**PIP2 36:0**

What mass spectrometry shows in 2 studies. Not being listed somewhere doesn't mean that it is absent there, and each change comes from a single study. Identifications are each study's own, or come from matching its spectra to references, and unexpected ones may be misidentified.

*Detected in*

  A549-ACE2 cells (Homo sapiens) | 1 study
  brain (Mus musculus) | 1 study
  kidney (Mus musculus) | 1 study
  skeletal muscle (Mus musculus) | 1 study
  small intestine (Mus musculus) | 1 study
  stomach (Mus musculus) | 1 study
  testis (Mus musculus) | 1 study
  embryonic fibroblasts (Mus musculus) | 1 study

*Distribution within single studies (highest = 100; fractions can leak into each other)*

  Mus musculus: brain 100, stomach 13, testis 11, small intestine 7, down to white adipose tissue 1

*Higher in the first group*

  LPIAT1 knockout vs wild type, in immortalized mouse embryonic fibroblasts: 2.7-fold (n=8)

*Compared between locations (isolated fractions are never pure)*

  liver vs brain, in Mus musculus: 59-fold lower (n=3)